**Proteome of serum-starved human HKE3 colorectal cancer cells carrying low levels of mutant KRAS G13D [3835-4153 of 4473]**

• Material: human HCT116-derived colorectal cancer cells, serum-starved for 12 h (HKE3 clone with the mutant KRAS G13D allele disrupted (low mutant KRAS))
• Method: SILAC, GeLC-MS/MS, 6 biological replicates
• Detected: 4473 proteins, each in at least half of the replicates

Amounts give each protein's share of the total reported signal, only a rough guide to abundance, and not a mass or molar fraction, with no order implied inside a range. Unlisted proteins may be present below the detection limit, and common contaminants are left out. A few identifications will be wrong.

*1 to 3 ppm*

| Gene | Protein name |
| --- | --- |
| AAK1 | AP2-associated protein kinase 1 |
| AAMDC | Mth938 domain-containing protein |
| ABCB10 | ATP-binding cassette sub-family B member 10, mitochondrial |
| ABCB7 | Iron-sulfur clusters transporter ABCB7, mitochondrial |
| ABHD12 | Lysophosphatidylserine lipase ABHD12 |
| ACBD6 | Acyl-CoA-binding domain-containing protein 6 |
| AFF4 | AF4/FMR2 family member 4 |
| AGAP3 | Arf-GAP with GTPase, ANK repeat and PH domain-containing protein 3 |
| AKAP8 | A-kinase anchor protein 8 |
| AKAP8L | A-kinase anchor protein 8-like |
| AKTIP | AKT-interacting protein |
| ALDH5A1 | Succinate-semialdehyde dehydrogenase, mitochondrial |
| ALG13 | UDP-N-acetylglucosamine transferase subunit ALG13 |
| AMDHD2 | N-acetylglucosamine-6-phosphate deacetylase |
| ANKFN1 | Ankyrin repeat and fibronectin type-III domain-containing protein 1 |
| APOD | Apolipoprotein D |
| APOOL | MICOS complex subunit MIC27 |
| APPL1 | DCC-interacting protein 13-alpha |
| ARFGAP3 | ADP-ribosylation factor GTPase-activating protein 3 |
| ARID2 | AT-rich interactive domain-containing protein 2 |
| ARIH2 | E3 ubiquitin-protein ligase ARIH2 |
| ARL6IP4 | ADP-ribosylation factor-like protein 6-interacting protein 4 |
| ARRDC1 | Arrestin domain-containing protein 1 |
| ATG12 | Ubiquitin-like protein ATG12 |
| ATPAF1 | ATP synthase mitochondrial F1 complex assembly factor 1 |
| AURKB | Aurora kinase B |
| AZGP1 | Zinc-alpha-2-glycoprotein |
| BAD | Bcl2-associated agonist of cell death |
| BCKDK | Branched-chain alpha-ketoacid dehydrogenase kinase |
| BCS1L | Mitochondrial chaperone BCS1 |
| BIN1 | Myc box-dependent-interacting protein 1 |
| BIN3 | Bridging integrator 3 |
| BPGM | Bisphosphoglycerate mutase |
| BPHL | Serine hydrolase BPHL |
| BRIX1 | Ribosome biogenesis protein BRX1 homolog |
| BSPRY | B box and SPRY domain-containing protein |
| BUB1B | Mitotic checkpoint serine/threonine-protein kinase BUB1 beta |
| C1orf174 | UPF0688 protein C1orf174 |
| C2orf49 | Ashwin |
| C2orf76 | UPF0538 protein C2orf76 |
| C5orf22 | UPF0489 protein C5orf22 |
| CAMK2G | Calcium/calmodulin-dependent protein kinase type II subunit gamma |
| CARMIL2 | Capping protein, Arp2/3 and myosin-I linker protein 2 |
| CARMIL3 | Capping protein, Arp2/3 and myosin-I linker protein 3 |
| CARNMT1 | Carnosine N-methyltransferase |
| CARS2 | Probable cysteine--tRNA ligase, mitochondrial |
| CASP4 | Caspase-4 |
| CBR4 | 3-oxoacyl-[acyl-carrier-protein] reductase |
| CCDC22 | Coiled-coil domain-containing protein 22 |
| CCZ1/CCZ1B | Vacuolar fusion protein CCZ1 homolog |
| CDC42EP4 | Cdc42 effector protein 4 |
| CDK6 | Cyclin-dependent kinase 6 |
| CDS2 | Phosphatidate cytidylyltransferase 2 |
| CEP131 | Centrosomal protein of 131 kDa |
| CEP295 | Centrosomal protein of 295 kDa |
| CFDP1 | Craniofacial development protein 1 |
| CIT | Citron Rho-interacting kinase |
| CKM | Creatine kinase M-type |
| CLN6 | Ceroid-lipofuscinosis neuronal protein 6 |
| CMSS1 | Protein CMSS1 |
| CMTM6 | CKLF-like MARVEL transmembrane domain-containing protein 6 |
| CNEP1R1 | Nuclear envelope phosphatase-regulatory subunit 1 |
| COMMD4 | COMM domain-containing protein 4 |
| COMMD9 | COMM domain-containing protein 9 |
| COQ9 | Ubiquinone biosynthesis protein COQ9, mitochondrial |
| CPA4 | Carboxypeptidase A4 |
| CSTF2T | Cleavage stimulation factor subunit 2 tau variant |
| CUSTOS | Protein CUSTOS |
| CYP4F11 | Cytochrome P450 4F11 |
| DDX18 | ATP-dependent RNA helicase DDX18 |
| DDX56 | Probable ATP-dependent RNA helicase DDX56 |
| DFFB | DNA fragmentation factor subunit beta |
| DGAT1 | Diacylglycerol O-acyltransferase 1 |
| DHRS1 | Dehydrogenase/reductase SDR family member 1 |
| DHRS11 | Dehydrogenase/reductase SDR family member 11 |
| DHX32 | Putative pre-mRNA-splicing factor ATP-dependent RNA helicase DHX32 |
| DHX34 | Probable ATP-dependent RNA helicase DHX34 |
| DIAPH2 | Protein diaphanous homolog 2 |
| DNAJA3 | DnaJ homolog subfamily A member 3, mitochondrial |
| DSC2 | Desmocollin-2 |
| EED | Polycomb protein EED |
| EEF1AKMT2 | EEF1A lysine methyltransferase 2 |
| EEF2K | Eukaryotic elongation factor 2 kinase |
| EIF4G3 | Eukaryotic translation initiation factor 4 gamma 3 |
| ELP4 | Elongator complex protein 4 |
| EMC4 | ER membrane protein complex subunit 4 |
| EML3 | Echinoderm microtubule-associated protein-like 3 |
| ENOSF1 | Mitochondrial enolase superfamily member 1 |
| EPHA1 | Ephrin type-A receptor 1 |
| EPHB2/EPHB1 | Ephrin type-B receptor 2 |
| ERCC2 | General transcription and DNA repair factor IIH helicase subunit XPD |
| ERF | ETS domain-containing transcription factor ERF |
| ERGIC2 | Endoplasmic reticulum-Golgi intermediate compartment protein 2 |
| ERI3 | ERI1 exoribonuclease 3 |
| ESPN | Espin |
| ETNK1 | Ethanolamine kinase 1 |
| EXOC1 | Exocyst complex component 1 |
| FAM20B | Glycosaminoglycan xylosylkinase |
| FAM241A | Uncharacterized protein FAM241A |
| FARP1 | FERM, ARHGEF and pleckstrin domain-containing protein 1 |
| FKBP10 | Peptidyl-prolyl cis-trans isomerase FKBP10 |
| FMR1 | Fragile X messenger ribonucleoprotein 1 |
| FNTB | Protein farnesyltransferase subunit beta |
| FOXK2 | Forkhead box protein K2 |
| GABRA6 | Gamma-aminobutyric acid receptor subunit alpha-6 |
| GATD1 | Glutamine amidotransferase-like class 1 domain-containing protein 1 |
| GDPD1 | Lysophospholipase D GDPD1 |
| GEMIN6 | Gem-associated protein 6 |
| GGA3 | ADP-ribosylation factor-binding protein GGA3 |
| GLIPR2 | Golgi-associated plant pathogenesis-related protein 1 |
| GNAQ | Guanine nucleotide-binding protein G(q) subunit alpha |
| GNG7 | Guanine nucleotide-binding protein G(I)/G(S)/G(O) subunit gamma-7 |
| GNL3 | Guanine nucleotide-binding protein-like 3 |
| GPALPP1 | GPALPP motifs-containing protein 1 |
| GPX4 | Phospholipid hydroperoxide glutathione peroxidase GPX4 |
| GRB7 | Growth factor receptor-bound protein 7 |
| GSE1 | Genetic suppressor element 1 |
| GTF2H3 | General transcription factor IIH subunit 3 |
| GULP1 | PTB domain-containing engulfment adapter protein 1 |
| H1-10 | Histone H1.10 |
| H3-3A/H3-5 | Histone H3.3 |
| HECTD4 | Probable E3 ubiquitin-protein ligase HECTD4 |
| HMCES | Abasic site processing protein HMCES |
| HNRNPUL2 | Heterogeneous nuclear ribonucleoprotein U-like protein 2 |
| HP1BP3 | Heterochromatin protein 1-binding protein 3 |
| HPS6 | BLOC-2 complex member HPS6 |
| HS1BP3 | HCLS1-binding protein 3 |
| IBA57 | Iron-sulfur cluster assembly factor IBA57, mitochondrial |
| ID1 | DNA-binding protein inhibitor ID-1 |
| IMPACT | Protein IMPACT |
| INPP4B | Inositol polyphosphate 4-phosphatase type II |
| INPP5K | Inositol polyphosphate 5-phosphatase K |
| INTS12 | Integrator complex subunit 12 |
| INTS9 | Integrator complex subunit 9 |
| IRF2BP1 | Interferon regulatory factor 2-binding protein 1 |
| IRS1 | Insulin receptor substrate 1 |
| ISOC2 | Isochorismatase domain-containing protein 2 |
| JUNB | Transcription factor JunB |
| KAT8 | Histone acetyltransferase KAT8 |
| KHDC4 | KH homology domain-containing protein 4 |
| KIAA0319L | Dyslexia-associated protein KIAA0319-like protein |
| KIF1B | Kinesin-like protein KIF1B |
| KRR1 | KRR1 small subunit processome component homolog |
| L1CAM | Neural cell adhesion molecule L1 |
| LNPK | Endoplasmic reticulum junction formation protein lunapark |
| LRCH3 | DISP complex protein LRCH3 |
| LRRC8A | Volume-regulated anion channel subunit LRRC8A |
| LUZP1 | Leucine zipper protein 1 |
| LYAR | Cell growth-regulating nucleolar protein |
| LYSMD2 | LysM and putative peptidoglycan-binding domain-containing protein 2 |
| MAGI1 | Membrane-associated guanylate kinase, WW and PDZ domain-containing protein 1 |
| MAPRE2 | Microtubule-associated protein RP/EB family member 2 |
| MARCHF5 | E3 ubiquitin-protein ligase MARCHF5 |
| MBD3 | Methyl-CpG-binding domain protein 3 |
| MEAK7 | MTOR-associated protein MEAK7 |
| MED11 | Mediator of RNA polymerase II transcription subunit 11 |
| MED27 | Mediator of RNA polymerase II transcription subunit 27 |
| MIF4GD | MIF4G domain-containing protein |
| MINPP1 | Multiple inositol polyphosphate phosphatase 1 |
| MORC4 | MORC family CW-type zinc finger protein 4 |
| MOV10 | Helicase MOV-10 |
| MPV17L2 | Mpv17-like protein 2 |
| MRGBP | MRG/MORF4L-binding protein |
| MRPL33 | Large ribosomal subunit protein bL33m |
| MRPS18B | Small ribosomal subunit protein mS40 |
| MRPS21 | Small ribosomal subunit protein bS21m |
| MRPS30 | Large ribosomal subunit protein mL65 |
| MRPS9 | Small ribosomal subunit protein uS9m |
| MSRB2 | Methionine-R-sulfoxide reductase B2, mitochondrial |
| MT-ATP8 | ATP synthase F(0) complex subunit 8 |
| MTERF3 | Transcription termination factor 3, mitochondrial |
| MTR | Methionine synthase |
| MTX3 | Metaxin-3 |
| MVB12A | Multivesicular body subunit 12A |
| MYL6B | Myosin light chain 6B |
| MZT1 | Mitotic-spindle organizing protein 1 |
| MZT2B/MZT2A | Mitotic-spindle organizing protein 2B |
| NADK2 | NAD kinase 2, mitochondrial |
| NAGLU | Alpha-N-acetylglucosaminidase |
| NDUFAF1 | Complex I intermediate-associated protein 30, mitochondrial |
| NDUFAF8 | NADH dehydrogenase [ubiquinone] 1 alpha subcomplex assembly factor 8 |
| NECAP1 | Adaptin ear-binding coat-associated protein 1 |
| NECTIN2 | Nectin-2 |
| NEU1 | Sialidase-1 |
| NFKBIB | NF-kappa-B inhibitor beta |
| NFXL1 | NF-X1-type zinc finger protein NFXL1 |
| NIFK | MKI67 FHA domain-interacting nucleolar phosphoprotein |
| NME7 | Nucleoside diphosphate kinase homolog 7 |
| NOC3L | Nucleolar complex protein 3 homolog |
| NOM1 | Nucleolar MIF4G domain-containing protein 1 |
| NOP14 | Nucleolar protein 14 |
| NOTCH2 | Neurogenic locus notch homolog protein 2 |
| NSMCE3 | Non-structural maintenance of chromosomes element 3 homolog |
| NT5C3A | Cytosolic 5'-nucleotidase 3A |
| NT5DC3 | 5'-nucleotidase domain-containing protein 3 |
| NTSR1 | Neurotensin receptor type 1 |
| NUB1 | NEDD8 ultimate buster 1 |
| NUFIP2 | FMR1-interacting protein NUFIP2 |
| ODR4 | Protein odr-4 homolog |
| ORC3 | Origin recognition complex subunit 3 |
| OTULIN | Ubiquitin thioesterase otulin |
| PANK4 | 4'-phosphopantetheine phosphatase |
| PARD3 | Partitioning defective 3 homolog |
| PARP14 | Protein mono-ADP-ribosyltransferase PARP14 |
| PCYOX1L | Prenylcysteine oxidase 1-like |
| PDLIM2 | PDZ and LIM domain protein 2 |
| PFKFB2 | 6-phosphofructo-2-kinase/fructose-2,6-bisphosphatase 2 |
| PGGT1B | Geranylgeranyl transferase type-1 subunit beta |
| PHACTR2 | Phosphatase and actin regulator 2 |
| PHF23 | PHD finger protein 23 |
| PHLDA1 | Pleckstrin homology-like domain family A member 1 |
| PIP4K2B | Phosphatidylinositol 5-phosphate 4-kinase type-2 beta |
| PLEKHA1 | Pleckstrin homology domain-containing family A member 1 |
| PLGRKT | Plasminogen receptor (KT) |
| PLPP2 | Phospholipid phosphatase 2 |
| PLXNA1 | Plexin-A1 |
| PNISR | Arginine/serine-rich protein PNISR |
| POLE4 | DNA polymerase epsilon subunit 4 |
| PPP1R14C | Protein phosphatase 1 regulatory subunit 14C |
| PPP2CA | Serine/threonine-protein phosphatase 2A catalytic subunit alpha isoform |
| PTCD1 | Pentatricopeptide repeat-containing protein 1, mitochondrial |
| PTPRA | Receptor-type tyrosine-protein phosphatase alpha |
| PTPRG | Receptor-type tyrosine-protein phosphatase gamma |
| PURA | Transcriptional activator protein Pur-alpha |
| QPCTL | Glutaminyl-peptide cyclotransferase-like protein |
| RAB4B | Ras-related protein Rab-4B |
| RAB6C | Ras-related protein Rab-6C |
| RAB8B | Ras-related protein Rab-8B |
| RABEP2 | Rab GTPase-binding effector protein 2 |
| RABEPK | Rab9 effector protein with kelch motifs |
| RAD1 | Cell cycle checkpoint protein RAD1 |
| RALBP1 | RalA-binding protein 1 |
| RBCK1 | RanBP-type and C3HC4-type zinc finger-containing protein 1 |
| RIN1 | Ras and Rab interactor 1 |
| RMI2 | RecQ-mediated genome instability protein 2 |
| RNF5 | E3 ubiquitin-protein ligase RNF5 |
| RPL7L1 | Ribosomal protein uL30-like |
| RTF1 | RNA polymerase-associated protein RTF1 homolog |
| RWDD4 | RWD domain-containing protein 4 |
| RXRA | Retinoic acid receptor RXR-alpha |
| S100A9 | Protein S100-A9 |
| SAC3D1 | SAC3 domain-containing protein 1 |
| SAMD12 | Sterile alpha motif domain-containing protein 12 |
| SARG | Specifically androgen-regulated gene protein |
| SBF1 | Myotubularin-related protein 5 |
| SEMA4B | Semaphorin-4B |
| SEMG1 | Semenogelin-1 |
| SFT2D3 | Vesicle transport protein SFT2C |
| SGTB | Small glutamine-rich tetratricopeptide repeat-containing protein beta |
| SH3BGRL2 | SH3 domain-binding glutamic acid-rich-like protein 2 |
| SLAIN2 | SLAIN motif-containing protein 2 |
| SLC35E1 | Solute carrier family 35 member E1 |
| SLC4A7 | Sodium bicarbonate cotransporter 3 |
| SMIM13 | Small integral membrane protein 13 |
| SNTB1 | Beta-1-syntrophin |
| SNX18 | Sorting nexin-18 |
| SP100 | Nuclear autoantigen Sp-100 |
| SPATS2L | SPATS2-like protein |
| SPC24 | Kinetochore protein Spc24 |
| SPC25 | Kinetochore protein Spc25 |
| SPINT1 | Kunitz-type protease inhibitor 1 |
| SRCAP | Helicase SRCAP |
| SRR | Serine racemase |
| STK3 | Serine/threonine-protein kinase 3 |
| STX17 | Syntaxin-17 |
| SURF6 | Surfeit locus protein 6 |
| TAOK3 | Serine/threonine-protein kinase TAO3 |
| TFAM | Transcription factor A, mitochondrial |
| TFB1M | Dimethyladenosine transferase 1, mitochondrial |
| TFIP11 | Tuftelin-interacting protein 11 |
| TGM2 | Protein-glutamine gamma-glutamyltransferase 2 |
| TIA1 | Cytotoxic granule associated RNA binding protein TIA1 |
| TIMM29 | Mitochondrial import inner membrane translocase subunit Tim29 |
| TLE3/TLE2/TLE1/… | Transducin-like enhancer protein 3 |
| TLN2 | Talin-2 |
| TMBIM1 | Protein lifeguard 3 |
| TMEM160 | Transmembrane protein 160 |
| TNFRSF6B | Tumor necrosis factor receptor superfamily member 6B |
| TOM1 | Target of Myb1 membrane trafficking protein |
| TONSL | Tonsoku-like protein |
| TPX2 | Targeting protein for Xklp2 |
| TRAPPC2L | Trafficking protein particle complex subunit 2-like protein |
| TRIM2 | Tripartite motif-containing protein 2 |
| TRIM32 | E3 ubiquitin-protein ligase TRIM32 |
| TSPAN15 | Tetraspanin-15 |
| TTI2 | TELO2-interacting protein 2 |
| TXNRD2 | Thioredoxin reductase 2, mitochondrial |
| UBE2E2 | Ubiquitin-conjugating enzyme E2 E2 |
| UBE2G1 | Ubiquitin-conjugating enzyme E2 G1 |
| UNC119 | Protein unc-119 homolog A |
| UNC13D | Protein unc-13 homolog D |
| UNG | Uracil-DNA glycosylase |
| URI1 | Unconventional prefoldin RPB5 interactor 1 |
| USP3 | Ubiquitin carboxyl-terminal hydrolase 3 |
| USP32 | Ubiquitin carboxyl-terminal hydrolase 32 |
| UTP4 | U3 small nucleolar RNA-associated protein 4 homolog |
| UXT | Protein UXT |
| VARS2 | Valine--tRNA ligase, mitochondrial |
| VKORC1L1 | Vitamin K epoxide reductase complex subunit 1-like protein 1 |
| VPS16 | Vacuolar protein sorting-associated protein 16 homolog |
| VPS26B | Vacuolar protein sorting-associated protein 26B |
| VPS35L | VPS35 endosomal protein-sorting factor-like |
| VPS51 | Vacuolar protein sorting-associated protein 51 homolog |
| VPS8 | Vacuolar protein sorting-associated protein 8 homolog |
| WASHC3 | WASH complex subunit 3 |
| WDFY1 | WD repeat and FYVE domain-containing protein 1 |
| WDR43 | WD repeat-containing protein 43 |
| WDR75 | WD repeat-containing protein 75 |
| WDR81 | WD repeat-containing protein 81 |
| WIPF2 | WAS/WASL-interacting protein family member 2 |
| YIF1A | Protein YIF1A |
| YLPM1 | YLP motif-containing protein 1 |
| ZBTB21 | Zinc finger and BTB domain-containing protein 21 |
| ZC3H8 | Zinc finger CCCH domain-containing protein 8 |
| ZC3HAV1 | Zinc finger CCCH-type antiviral protein 1 |
| ZC3HAV1L | Zinc finger CCCH-type antiviral protein 1-like |
| ZC3HC1 | Zinc finger C3HC-type protein 1 |
| ZNF687 | Zinc finger protein 687 |
| ZNFX1 | NFX1-type zinc finger-containing protein 1 |